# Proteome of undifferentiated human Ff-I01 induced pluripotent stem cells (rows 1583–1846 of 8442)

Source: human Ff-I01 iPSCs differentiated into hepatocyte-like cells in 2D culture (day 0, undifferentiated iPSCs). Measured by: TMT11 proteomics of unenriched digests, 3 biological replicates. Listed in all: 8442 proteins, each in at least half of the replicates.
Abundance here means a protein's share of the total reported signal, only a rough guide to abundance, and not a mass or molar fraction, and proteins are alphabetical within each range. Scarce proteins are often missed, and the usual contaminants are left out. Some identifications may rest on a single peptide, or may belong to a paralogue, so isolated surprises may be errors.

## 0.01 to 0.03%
- AAMP (Angio-associated migratory cell protein) [C9JG97]
- ABI1 (Abl interactor 1) [F5H1G9]
- ACAD8 (Isobutyryl-CoA dehydrogenase, mitochondrial) [Q9UKU7]
- ACBD3 (Golgi resident protein GCP60) [Q9H3P7]
- ACOT13 (Acyl-coenzyme A thioesterase 13) [Q9NPJ3]
- AK3 (GTP:AMP phosphotransferase AK3, mitochondrial) [Q9UIJ7]
- AKAP8 (A-kinase anchor protein 8) [O43823]
- ANLN (Anillin) [Q9NQW6]
- ANXA11 (Annexin A11) [P50995]
- APPL1 (DCC-interacting protein 13-alpha) [Q9UKG1]
- ARF6 (ADP-ribosylation factor 6) [P62330]
- ARL3 (ADP-ribosylation factor-like protein 3) [P36405]
- ARMT1 (Damage-control phosphatase ARMT1) [Q9H993]
- ARPC3 (Actin-related protein 2/3 complex subunit 3) [O15145]
- ASL (Argininosuccinate lyase) [P04424]
- ATP6V0D1 (V-type proton ATPase subunit d 1) [F5GYQ1]
- ATRX (Transcriptional regulator ATRX) [P46100]
- ATXN2 (Ataxin-2) [Q99700]
- BAG2 (BAG family molecular chaperone regulator 2) [O95816]
- BAZ1B (Tyrosine-protein kinase BAZ1B) [Q9UIG0]
- BCCIP (BRCA2 and CDKN1A-interacting protein) [Q9P287]
- CBX1 (Chromobox protein homolog 1) [J3KS05]
- CDC16 (Cell division cycle protein 16 homolog) [Q13042]
- CECR2 (Chromatin remodeling regulator CECR2) [Q9BXF3]
- CGNL1 (Cingulin-like protein 1) [Q0VF96]
- CHD1 (Chromodomain-helicase-DNA-binding protein 1) [O14646]
- CLNS1A (Methylosome subunit pICln) [P54105]
- CNPY3 (Protein canopy homolog 3) [Q9BT09]
- COPS3 (COP9 signalosome complex subunit 3) [Q9UNS2]
- COPS5 (COP9 signalosome complex subunit 5) [Q92905]
- COX6B1 (Cytochrome c oxidase subunit 6B1) [P14854]
- CRNKL1 (Crooked neck-like protein 1) [Q5JY65]
- CUL5 (Cullin-5) [Q93034]
- CYB5R3 (NADH-cytochrome b5 reductase 3) [P00387]
- CYC1 (Cytochrome c1, heme protein, mitochondrial) [P08574]
- CYP2S1 (Cytochrome P450 2S1) [Q96SQ9]
- CYRIB (CYFIP-related Rac1 interactor B) [Q9NUQ9]
- DDT (D-dopachrome decarboxylase) [P30046]
- DDX24 (ATP-dependent RNA helicase DDX24) [G3V529]
- DHX29 (ATP-dependent RNA helicase DHX29) [Q7Z478]
- DNAJB11 (DnaJ homolog subfamily B member 11) [Q9UBS4]
- DNAJC3 (DnaJ homolog subfamily C member 3) [Q13217]
- DYNC1LI2 (Cytoplasmic dynein 1 light intermediate chain 2) [O43237]
- ECH1 (Delta(3,5)-Delta(2,4)-dienoyl-CoA isomerase, mitochondrial) [Q13011]
- ECI1 (Enoyl-CoA delta isomerase 1, mitochondrial) [P42126]
- EHD4 (EH domain-containing protein 4) [Q9H223]
- EHMT1 (Histone-lysine N-methyltransferase EHMT1) [Q9H9B1]
- EMG1 (Ribosomal RNA small subunit methyltransferase NEP1) [Q92979]
- ENSA (Alpha-endosulfine) [A6NMQ3]
- EP300 (Histone acetyltransferase p300) [Q09472]
- EPN1 (Epsin-1) [Q9Y6I3]
- ERO1A (ERO1-like protein alpha) [Q96HE7]
- EXOC2 (Exocyst complex component 2) [Q96KP1]
- EXOSC8 (Exosome complex component RRP43) [Q96B26]
- FAM50A (Protein FAM50A) [Q14320]
- FASTKD2 (FAST kinase domain-containing protein 2, mitochondrial) [Q9NYY8]
- FIP1L1 (Pre-mRNA 3'-end-processing factor FIP1) [Q6UN15]
- FTSJ3 (pre-rRNA 2'-O-ribose RNA methyltransferase FTSJ3) [Q8IY81]
- GALNT2 (Polypeptide N-acetylgalactosaminyltransferase 2) [Q10471]
- GBF1 (Golgi-specific brefeldin A-resistance guanine nucleotide exchange factor 1) [Q92538]
- GINS3 (DNA replication complex GINS protein PSF3) [Q9BRX5]
- GMDS (GDP-mannose 4,6 dehydratase) [O60547]
- GNAI3 (Guanine nucleotide-binding protein G(i) subunit alpha-3) [P08754]
- GNB1 (Guanine nucleotide-binding protein G(I)/G(S)/G(T) subunit beta-1) [P62873]
- GNL1 (Guanine nucleotide-binding protein-like 1) [P36915]
- GOLGA3 (Golgin subfamily A member 3) [Q08378]
- GOLGA5 (Golgin subfamily A member 5) [Q8TBA6]
- GOLPH3 (Golgi phosphoprotein 3) [Q9H4A6]
- GPC4 (Glypican-4) [O75487]
- GPKOW (G-patch domain and KOW motifs-containing protein) [Q92917]
- GPT2 (Alanine aminotransferase 2) [Q8TD30]
- GRIPAP1 (GRIP1-associated protein 1) [Q4V328]
- GRPEL1 (GrpE protein homolog 1, mitochondrial) [Q9HAV7]
- GTF3C2 (General transcription factor 3C polypeptide 2) [Q8WUA4]
- HEXA (Beta-hexosaminidase subunit alpha) [P06865]
- HGS (Hepatocyte growth factor-regulated tyrosine kinase substrate) [O14964]
- HSDL2 (Hydroxysteroid dehydrogenase-like protein 2) [Q6YN16]
- HTT (Huntingtin) [P42858]
- ILK (Scaffold protein ILK) [Q13418]
- ILKAP (Integrin-linked kinase-associated serine/threonine phosphatase 2C) [Q9H0C8]
- IRGQ (Immunity-related GTPase family Q protein) [Q8WZA9]
- ITSN1 (Intersectin-1) [E9PD98]
- IVNS1ABP (Influenza virus NS1A-binding protein) [Q9Y6Y0]
- IWS1 (Protein IWS1 homolog) [Q96ST2]
- KIF2A (Kinesin-like protein KIF2A) [O00139]
- KIF5C (Kinesin heavy chain isoform 5C) [O60282]
- KIFBP (KIF-binding protein) [Q96EK5]
- KPNA4 (Importin subunit alpha-3) [O00629]
- LARS2 (Leucine--tRNA ligase, mitochondrial) [Q15031]
- LAS1L (Ribosomal biogenesis protein LAS1L) [Q9Y4W2]
- LIN7C (Protein lin-7 homolog C) [Q9NUP9]
- LSM14A (Protein LSM14 homolog A) [Q8ND56]
- LSM8 (U6 snRNA-associated Sm-like protein LSm8) [O95777]
- LUC7L3 (Luc7-like protein 3) [O95232]
- LYPLA1 (Acyl-protein thioesterase 1) [O75608]
- LYPLA2 (Acyl-protein thioesterase 2) [O95372]
- M0R2C6 (serine--tRNA ligase)
- MACROH2A1 (Core histone macro-H2A.1) [O75367]
- MBD3 (Methyl-CpG-binding domain protein 3) [O95983]
- MCTS1 (Malignant T-cell-amplified sequence 1) [Q9ULC4]
- MMS19 (MMS19 nucleotide excision repair protein homolog) [Q96T76]
- MOB1B (MOB kinase activator 1B) [Q7L9L4]
- MRPL15 (Large ribosomal subunit protein uL15m) [Q9P015]
- MRPL24 (Large ribosomal subunit protein uL24m) [Q96A35]
- MRPL49 (Large ribosomal subunit protein mL49) [Q13405]
- MRPS23 (Small ribosomal subunit protein mS23) [Q9Y3D9]
- MRPS26 (Small ribosomal subunit protein mS26) [Q9BYN8]
- MRPS31 (Small ribosomal subunit protein mS31) [Q92665]
- MRPS5 (Small ribosomal subunit protein uS5m) [P82675]
- MTHFD2 (Bifunctional methylenetetrahydrofolate dehydrogenase/cyclohydrolase, mitochondrial) [P13995]
- MVD (Diphosphomevalonate decarboxylase) [P53602]
- MYCBP (c-Myc-binding protein) [Q99417]
- MYH14 (Myosin-14) [Q7Z406]
- MYO1D (Unconventional myosin-Id) [O94832]
- NAGK (N-acetyl-D-glucosamine kinase) [H7C3G9]
- NANS (N-acetylneuraminate-9-phosphate synthase) [Q9NR45]
- NBAS (NBAS subunit of NRZ tethering complex) [A2RRP1]
- NCAPG (Condensin complex subunit 3) [Q9BPX3]
- NDUFA5 (NADH dehydrogenase [ubiquinone] 1 alpha subcomplex subunit 5) [Q16718]
- NDUFAF2 (NADH dehydrogenase [ubiquinone] 1 alpha subcomplex assembly factor 2) [Q8N183]
- NDUFB10 (NADH dehydrogenase [ubiquinone] 1 beta subcomplex subunit 10) [O96000]
- NDUFS3 (NADH dehydrogenase [ubiquinone] iron-sulfur protein 3, mitochondrial) [O75489]
- NDUFV2 (NADH dehydrogenase [ubiquinone] flavoprotein 2, mitochondrial) [E7EPT4]
- NELFB (Negative elongation factor B) [Q8WX92]
- NLE1 (Notchless protein homolog 1) [Q9NVX2]
- NLRP2 (NACHT, LRR and PYD domains-containing protein 2) [Q9NX02]
- NPM3 (Nucleoplasmin-3) [O75607]
- NSD2 (Histone-lysine N-methyltransferase NSD2) [O96028]
- NUDT11 (Diphosphoinositol polyphosphate phosphohydrolase 3-beta) [Q96G61]
- NUP188 (Nucleoporin NUP188) [Q5SRE5]
- NUP210 (Nuclear pore membrane glycoprotein 210) [Q8TEM1]
- NUP88 (Nuclear pore complex protein Nup88) [Q99567]
- NVL (Nuclear valosin-containing protein-like) [O15381]
- OARD1 (O-acetyl-ADP-ribose deacetylase 1) [C9JNE2]
- OCIAD1 (OCIA domain-containing protein 1) [Q9NX40]
- PAPOLA (Poly(A) polymerase alpha) [G3XAH6]
- PARD3 (Partitioning defective 3 homolog) [Q8TEW0]
- PDCD5 (Programmed cell death protein 5) [O14737]
- PDLIM1 (PDZ and LIM domain protein 1) [O00151]
- PDLIM5 (PDZ and LIM domain protein 5) [Q96HC4]
- PDPR (Pyruvate dehydrogenase phosphatase regulatory subunit, mitochondrial) [Q8NCN5]
- PDS5B (Sister chromatid cohesion protein PDS5 homolog B) [Q9NTI5]
- PFDN2 (Prefoldin subunit 2) [Q9UHV9]
- PFDN4 (Prefoldin subunit 4) [Q9NQP4]
- PGAM5 (Serine/threonine-protein phosphatase PGAM5, mitochondrial) [Q96HS1]
- PGM1 (Phosphoglucomutase-1) [P36871]
- PGM2L1 (Glucose 1,6-bisphosphate synthase) [Q6PCE3]
- PHF5A (PHD finger-like domain-containing protein 5A) [Q7RTV0]
- PITRM1 (Presequence protease, mitochondrial) [Q5JRX3]
- PLRG1 (Pleiotropic regulator 1) [A8MW61]
- PMM2 (Phosphomannomutase 2) [O15305]
- POLDIP2 (Polymerase delta-interacting protein 2) [Q9Y2S7]
- POLR1C (DNA-directed RNA polymerases I and III subunit RPAC1) [O15160]
- PPM1A (Protein phosphatase 1A) [P35813]
- PPP4C (Serine/threonine-protein phosphatase 4 catalytic subunit) [P60510]
- PRRC1 (Protein PRRC1) [Q96M27]
- PRRC2A (Protein PRRC2A) [P48634]
- PSPH (Phosphoserine phosphatase) [P78330]
- PTMA (Prothymosin alpha) [B8ZZQ6]
- PUM1 (Pumilio homolog 1) [Q5T1Z4]
- PUM3 (Pumilio homolog 3) [Q15397]
- PWP2 (Periodic tryptophan protein 2 homolog) [Q15269]
- RAB10 (Ras-related protein Rab-10) [P61026]
- RAB18 (Ras-related protein Rab-18) [Q9NP72]
- RABGAP1 (Rab GTPase-activating protein 1) [Q9Y3P9]
- RAC1 (Ras-related C3 botulinum toxin substrate 1) [P63000]
- RALA (Ras-related protein Ral-A) [P11233]
- RBM15 (RNA-binding protein 15) [Q96T37]
- RBM28 (RNA-binding protein 28) [Q9NW13]
- RBP1 (Retinol-binding protein 1) [P09455]
- RCOR2 (REST corepressor 2) [Q8IZ40]
- REXO2 (Oligoribonuclease, mitochondrial) [H0YGR4]
- RMDN1 (Regulator of microtubule dynamics protein 1) [Q96DB5]
- RNF214 (RING finger protein 214) [Q8ND24]
- RPA2 (Replication protein A 32 kDa subunit) [P15927]
- RPL14 (Large ribosomal subunit protein eL14) [P50914]
- RPN2 (Dolichyl-diphosphooligosaccharide--protein glycosyltransferase subunit 2) [P04844]
- RPP30 (Ribonuclease P protein subunit p30) [P78346]
- SAMHD1 (Deoxynucleoside triphosphate triphosphohydrolase SAMHD1) [Q9Y3Z3]
- SELENOH (Selenoprotein H) [Q8IZQ5]
- SETD3 (Actin-histidine N-methyltransferase) [Q86TU7]
- SF3B5 (Splicing factor 3B subunit 5) [Q9BWJ5]
- SFXN1 (Sideroflexin-1) [Q9H9B4]
- SH3GLB1 (Endophilin-B1) [Q9Y371]
- SHMT1 (Serine hydroxymethyltransferase, cytosolic) [P34896]
- SIN3A (Paired amphipathic helix protein Sin3a) [Q96ST3]
- SLC16A1 (Monocarboxylate transporter 1) [P53985]
- SMARCA1 (SWI/SNF-related matrix-associated actin-dependent regulator of chromatin subfamily A member 1) [P28370]
- SMARCAD1 (SWI/SNF-related matrix-associated actin-dependent regulator of chromatin subfamily A containing DEAD/H box 1) [Q9H4L7]
- SMARCB1 (SWI/SNF-related matrix-associated actin-dependent regulator of chromatin subfamily B member 1) [Q12824]
- SPAG9 (C-Jun-amino-terminal kinase-interacting protein 4) [O60271]
- SRC (Proto-oncogene tyrosine-protein kinase Src) [P12931]
- SREK1 (Splicing regulatory glutamine/lysine-rich protein 1) [Q8WXA9]
- SUCLG2 (Succinate--CoA ligase [GDP-forming] subunit beta, mitochondrial) [Q96I99]
- SWAP70 (Switch-associated protein 70) [Q9UH65]
- TBC1D15 (TBC1 domain family member 15) [Q8TC07]
- TEX10 (Testis-expressed protein 10) [Q9NXF1]
- THUMPD1 (THUMP domain-containing protein 1) [Q9NXG2]
- THY1 (Thy-1 membrane glycoprotein) [E9PIM6]
- TMA16 (Translation machinery-associated protein 16) [H0Y9X1]
- TMED10 (Transmembrane emp24 domain-containing protein 10) [P49755]
- TMSB4X (Thymosin beta-4) [P62328]
- TPMT (Thiopurine S-methyltransferase) [P51580]
- TPX2 (Targeting protein for Xklp2) [Q9ULW0]
- TRAPPC4 (Trafficking protein particle complex subunit 4) [Q9Y296]
- TRIP10 (Cdc42-interacting protein 4) [Q15642]
- TRNT1 (CCA tRNA nucleotidyltransferase 1, mitochondrial) [Q96Q11]
- TRRAP (Transformation/transcription domain-associated protein) [F2Z2U4]
- TUBA4A (Tubulin alpha-4A chain) [P68366]
- TUBG1 (Tubulin gamma-1 chain) [P23258]
- UBE2L3 (Ubiquitin-conjugating enzyme E2 L3) [P68036]
- UBE2S (Ubiquitin-conjugating enzyme E2 S) [Q16763]
- UBE4B (Ubiquitin conjugation factor E4 B) [O95155]
- UBQLN2 (Ubiquilin-2) [Q9UHD9]
- UBQLN4 (Ubiquilin-4) [Q9NRR5]
- UBXN1 (UBX domain-containing protein 1) [Q04323]
- UTP20 (Small subunit processome component 20 homolog) [O75691]
- VAPA (Vesicle-associated membrane protein-associated protein A) [Q9P0L0]
- WDR33 (pre-mRNA 3' end processing protein WDR33) [Q9C0J8]
- WDR43 (WD repeat-containing protein 43) [Q15061]
- WDR75 (WD repeat-containing protein 75) [Q8IWA0]
- WTAP (Pre-mRNA-splicing regulator WTAP) [Q15007]
- YKT6 (Synaptobrevin homolog YKT6) [O15498]
- YME1L1 (ATP-dependent zinc metalloprotease YME1L1) [Q96TA2]
- YTHDC1 (YTH domain-containing protein 1) [J3QR07]
- ZC3H15 (Zinc finger CCCH domain-containing protein 15) [Q8WU90]
- ZC3H4 (Zinc finger CCCH domain-containing protein 4) [M0QY97]
- ZCCHC3 (Zinc finger CCHC domain-containing protein 3) [Q9NUD5]
- ZPR1 (Zinc finger protein ZPR1) [H7C0E5]
- ZW10 (Centromere/kinetochore protein zw10 homolog) [O43264]

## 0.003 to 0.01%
- ACADSB (Short/branched chain specific acyl-CoA dehydrogenase, mitochondrial) [P45954]
- AIP (AH receptor-interacting protein) [O00170]
- ARHGEF1 (Rho guanine nucleotide exchange factor 1) [M0QZR4]
- ATP2B1 (Plasma membrane calcium-transporting ATPase 1) [P20020]
- BCAP31 (B-cell receptor-associated protein 31) [P51572]
- BCR (Breakpoint cluster region protein) [P11274]
- CRTAP (Cartilage-associated protein) [O75718]
- DCTD (Deoxycytidylate deaminase) [P32321]
- DNAJC10 (DnaJ homolog subfamily C member 10) [Q8IXB1]
- EMC1 (ER membrane protein complex subunit 1) [Q8N766]
- EXOC4 (Exocyst complex component 4) [Q96A65]
- EXOSC5 (Exosome complex component RRP46) [Q9NQT4]
- GSTK1 (Glutathione S-transferase kappa 1) [Q9Y2Q3]
- MAP2K6 (Dual specificity mitogen-activated protein kinase kinase 6) [P52564]
- MYDGF (Myeloid-derived growth factor) [Q969H8]
- MYL3 (Myosin light chain 3) [P08590]
- NDUFA4 (Cytochrome c oxidase subunit NDUFA4) [O00483]
- NIF3L1 (NIF3-like protein 1) [Q9GZT8]
- NIFK (MKI67 FHA domain-interacting nucleolar phosphoprotein) [Q9BYG3]
- NOP16 (Nucleolar protein 16) [Q9Y3C1]
- NUDCD1 (NudC domain-containing protein 1) [Q96RS6]
- PC (Pyruvate carboxylase, mitochondrial) [P11498]
- PTPN1 (Tyrosine-protein phosphatase non-receptor type 1) [P18031]
- PTPN12 (Tyrosine-protein phosphatase non-receptor type 12) [Q05209]
- PWP1 (Periodic tryptophan protein 1 homolog) [Q13610]
- RAB5A (Ras-related protein Rab-5A) [P20339]
- SAP30BP (SAP30-binding protein) [J3QQJ0]
- SEC63 (Translocation protein SEC63 homolog) [Q9UGP8]
- SERPINB9 (Serpin B9) [P50453]
- SETDB1 (Histone-lysine N-methyltransferase SETDB1) [Q15047]
- SNRPC (U1 small nuclear ribonucleoprotein C) [P09234]
- TIPRL (TIP41-like protein) [O75663]
- TUBB8 (Tubulin beta-8 chain) [Q3ZCM7]
- YAP1 (Transcriptional coactivator YAP1) [P46937]